## MAPK14 Mitogen-activated protein kinase in Bos taurus

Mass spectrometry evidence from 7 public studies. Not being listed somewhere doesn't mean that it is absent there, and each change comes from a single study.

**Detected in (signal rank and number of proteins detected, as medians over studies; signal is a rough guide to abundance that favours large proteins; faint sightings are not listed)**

  granulosa cells [#1700 of 4100 (1 study)]
  rumen epithelium [#1700 of 3000 (1 study)]
  kidney [#2300 of 5200 (1 study)]
  MDBK cells (Bos taurus with Caprine alphaherpesvirus 1) [#2100 of 3100 (1 study)]
  MDBK cells [#2100 of 3100 (1 study)]
  anterior pituitary [#2400 of 3800 (1 study)]
  testis [#3000 of 4400 (1 study)]
  arcuate nucleus [#2900 of 4300 (1 study)]